== Proteins co-immunoprecipitating with GDP-bound Gαo from mouse brain lysate versus control IgG ==

Gαo is the most abundant heterotrimeric G protein α subunit in the brain and mediates inhibitory signalling by opioids and many neuromodulators. Whole adult mouse brain detergent lysates were loaded with GDP, which keeps Gαo inactive and bound to its Gβγ partners. Gαo complexes were then immunoprecipitated with a crosslinked anti-Gαo antibody and compared with precipitates made using a non-targeting control IgG.

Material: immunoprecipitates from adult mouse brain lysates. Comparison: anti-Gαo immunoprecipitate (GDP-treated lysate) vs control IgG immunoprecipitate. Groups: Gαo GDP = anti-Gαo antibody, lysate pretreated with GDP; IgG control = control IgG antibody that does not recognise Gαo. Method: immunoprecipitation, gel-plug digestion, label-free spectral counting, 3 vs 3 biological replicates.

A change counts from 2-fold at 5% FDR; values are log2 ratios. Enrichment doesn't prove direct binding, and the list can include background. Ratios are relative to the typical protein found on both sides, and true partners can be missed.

Of 3118 proteins tested, 35 were enriched.

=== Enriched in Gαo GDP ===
Protein MON2 homolog (Mon2): +4.4, 3/3 agree; Guanine nucleotide-binding protein subunit beta-4 (Gnb4): +3.9, 3/3 agree; Stalled ribosome sensor GCN1 (Gcn1): +3.7, 3/3 agree; Guanine nucleotide-binding protein G(I)/G(S)/G(O) subunit gamma-3 (Gng3): +3.6, 3/3 agree; Exportin-7 (Xpo7): +3.4, 3/3 agree; Exportin-1 (Xpo1): +3.3, 3/3 agree; Exportin-5 (Xpo5): +3.2, 3/3 agree; Guanine nucleotide-binding protein G(o) subunit alpha (Gnao1): +3.2, 3/3 agree; Exportin-2 (Cse1l): +3.2, 3/3 agree; Cullin-2 (Cul2): +3.2, 3/3 agree; Transportin-2 (Tnpo2): +3.1, 3/3 agree; Guanine nucleotide-binding protein G(I)/G(S)/G(T) subunit beta-1 (Gnb1): +3.1, 3/3 agree; Serine/threonine-protein kinase mTOR (Mtor): +3.1, 3/3 agree; Brefeldin A-inhibited guanine nucleotide-exchange protein 3 (Arfgef3): +3.0, 3/3 agree; Importin subunit beta-1 (Kpnb1): +2.9, 3/3 agree; Importin-5 (Ipo5): +2.8, 3/3 agree; G protein-regulated inducer of neurite outgrowth 1 (Gprin1): +2.7, 3/3 agree; Guanine nucleotide-binding protein G(I)/G(S)/G(T) subunit beta-2 (Gnb2): +2.6, 3/3 agree; Brefeldin A-inhibited guanine nucleotide-exchange protein 1 (Arfgef1): +2.4, 3/3 agree.
Importin-7 (Ipo7): +2.3, 3/3 agree; Guanine nucleotide-binding protein G(I)/G(S)/G(O) subunit gamma-2 (Gng2): +2.0, 3/3 agree.

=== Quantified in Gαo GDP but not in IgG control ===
Chaperone Ric-8A (Ric8a): 3/3 replicates; G protein-regulated inducer of neurite outgrowth 3 (Gprin3): 3/3 replicates; Regulator of G-protein signaling 14 (Rgs14): 3/3 replicates; Regulator of G-protein signaling 8 (Rgs8): 3/3 replicates; NAD(+) hydrolase SARM1 (Sarm1): 3/3 replicates; eIF5-mimic protein 2 (Bzw1): 3/3 replicates; Regulator of G-protein signaling 17 (Rgs17): 3/3 replicates; Ubiquitin carboxyl-terminal hydrolase 24 (Usp24): 3/3 replicates; Importin-11 (Ipo11): 3/3 replicates; Tumor necrosis factor alpha-induced protein 8 (Tnfaip8): 3/3 replicates; Metabotropic glutamate receptor 1 (Grm1): 3/3 replicates; Guanine nucleotide-binding protein G(I)/G(S)/G(O) subunit gamma-5 (Gng5): 3/3 replicates; Guanine nucleotide-binding protein G(I)/G(S)/G(O) subunit gamma-10 (Gng10): 3/3 replicates; Ran-binding protein 6 (Ranbp6): 3/3 replicates.

Gαo itself is strongly enriched, together with several Gβ (Gnb1, Gnb2, Gnb4) and Gγ subunits, as expected for the intact inactive heterotrimer. Proteins that bind GDP-bound or nucleotide-free Gα, such as the GoLoco-containing Rgs14 and the chaperone Ric8a, are detected only with the Gαo antibody. A prominent group of nuclear transport receptors (exportins and importins) also co-purifies, which could reflect genuine association or antibody cross-reactivity and should be interpreted cautiously.